Astrocytic phosphoprotein PEA-15 (PEA15), Sus scrofa

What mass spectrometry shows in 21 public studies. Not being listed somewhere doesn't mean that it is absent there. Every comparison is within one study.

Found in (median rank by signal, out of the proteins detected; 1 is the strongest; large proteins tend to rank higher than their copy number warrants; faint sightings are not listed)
cerebral cortex — #170 of 4600 (1 study)
lung — #310 of 4600 (1 study)
endometrium — #510 of 5100 (1 study)
lung lower lobe — #590 of 3200 (1 study)
lung upper lobe — #620 of 2900 (1 study)
caudate nucleus — #850 of 5100 (1 study)
heart left ventricle — #790 of 3500 (1 study)
right atrium — #1100 of 5200 (1 study)
artery — #720 of 2100 (1 study)
left atrium — #1200 of 5200 (1 study)
left ventricle — #1200 of 5000 (1 study)
right ventricle — #1200 of 5000 (1 study)
liver — #1700 of 5600 (1 study)
proximal colon — #1400 of 3500 (1 study)
longissimus dorsi muscle — #1700 of 5100 (1 study)
breast — #1100 of 2200 (1 study)
airway leukocytes — #1200 of 2400 (1 study)
peripheral blood mononuclear cells — #1300 of 2800 (1 study)
lung — #1600 of 4200 (2 studies, 820 to 2400)
cecum — #1500 of 3500 (1 study)
fermented sausage (Sus scrofa with Lactococcus lactis) — #1200 of 1900 (1 study)
anterior pituitary cells — #2300 of 6400 (1 study)
duodenum — #1700 of 3500 (1 study)
pancreas — #2500 of 6500 (2 studies, 2000 to 3000)
stomach pylorus — #1800 of 3000 (1 study)
skeletal muscle — #1800 of 3000 (1 study)
granulosa cells — #2300 of 3700 (2 studies, 2000 to 2500)
pancreatic ductal organoids — #3700 of 8300 (1 study)

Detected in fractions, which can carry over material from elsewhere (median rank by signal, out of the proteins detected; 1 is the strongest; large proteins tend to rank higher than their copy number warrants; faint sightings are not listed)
artery, decellularized extracellular matrix — #680 of 2400 (1 study)

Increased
skeletal muscle (tibialis cranialis) of 3.5-month-old pigs | Duchenne muscular dystrophy model (DMD exon 52 deletion) vs wild type | 1.9× (n=3)

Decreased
longissimus dorsi muscle of large-body Lijiang pigs | 6 months vs 0 months old, large-body Lijiang pigs | 1.8× (n=3)